Title: NRAP (Nebulin related anchoring protein), Bos taurus

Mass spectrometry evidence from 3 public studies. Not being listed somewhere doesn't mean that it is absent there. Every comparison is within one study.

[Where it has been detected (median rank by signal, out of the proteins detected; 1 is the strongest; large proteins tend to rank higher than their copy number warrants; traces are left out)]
- skeletal muscle | rank 99 of 220 (1 study)
- anterior pituitary | rank 560 of 3800 (1 study)
- longissimus thoracis muscle | rank 250 of 600 (1 study)